# SPINT1 (Serine peptidase inhibitor, Kunitz type 1) in Canis lupus

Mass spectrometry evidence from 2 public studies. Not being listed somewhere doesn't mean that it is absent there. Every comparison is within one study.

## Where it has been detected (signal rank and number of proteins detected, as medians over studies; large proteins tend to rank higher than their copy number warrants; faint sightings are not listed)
mammary tumor — rank 830 of 2000 (1 study)

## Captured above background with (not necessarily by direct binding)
anti-GFP pull-downs from MDCK-C7 cells expressing tagged human claudins or GFP | claudin 14 pull-down vs GFP alone | 2.3x (n=4)
anti-GFP pull-downs from MDCK-C7 cells expressing tagged human claudins or GFP | claudin 15 pull-down vs GFP alone | 4.1x (n=4)